Egfl7 Epidermal growth factor-like protein 7, Mus musculus

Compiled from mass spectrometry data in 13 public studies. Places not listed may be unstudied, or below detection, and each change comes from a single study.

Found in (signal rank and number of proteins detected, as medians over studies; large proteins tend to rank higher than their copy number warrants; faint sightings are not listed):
Ba/F3 cells; rank 3400 of 4900 (1 study)
glomerulus; rank 3900 of 6300 (1 study)
thoracic aorta; rank 4600 of 7900 (1 study)
kidney glomerulus; rank 5200 of 8800 (1 study)

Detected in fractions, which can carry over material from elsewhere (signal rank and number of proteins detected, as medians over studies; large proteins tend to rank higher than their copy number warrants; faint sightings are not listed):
brain endothelial cells, extracellular vesicles; rank 1000 of 4900 (1 study)

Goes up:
GATA-2 -77 enhancer mutant vs wild type — FACS-sorted blood progenitor cells from mice — 1.7x (n=3)
Compound 27 Elovl1 inhibitor (7 days) vs vehicle — membrane fraction of bone marrow cells from INR leukemic mice co-cultured with bone marrow endothelial cells — 3.3x (n=3)
hepatocyte Tsc1 knockout vs wild type — livers of adult female mice after 24 h fasting — 2x (n=4)
hepatocyte Tsc1 knockout with RagA GTP vs wild type — livers of adult female mice after 24 h fasting — 2x (n=4)
bleomycin-induced fibrosis at day 28 vs healthy day 0 — lung tissue of mice — 1.9x (n=4)

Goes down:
spared nerve injury vs sham surgery, 14 days after — sciatic nerve of 4-week-old male mice — 1.6x (n=6)
cold (5 °C) vs thermoneutral (30 °C), 3 weeks — subcutaneous white adipose tissue of male C57BL/6J mice — 2x (n=5)

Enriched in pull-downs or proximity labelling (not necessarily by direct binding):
wild-type bait pull-down vs control pull-down — affinity pull-downs from cultured mouse cells — quantified only in wild-type bait (n=3)

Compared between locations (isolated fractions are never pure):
lung vs liver, ZT10 — Mus musculus nuclear extract — 11x higher (n=3)

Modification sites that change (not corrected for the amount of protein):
T191 O-GalNAc glycosylation (Q9QXT5): Galnt3 knockout vs wild type — submandibular gland of six-month-old female mice — 160x lower (n=2)
T191 O-GalNAc glycosylation (Q9QXT5): Galnt3 knockout vs wild type — submandibular gland of six-month-old male mice — 1.6x lower (n=2)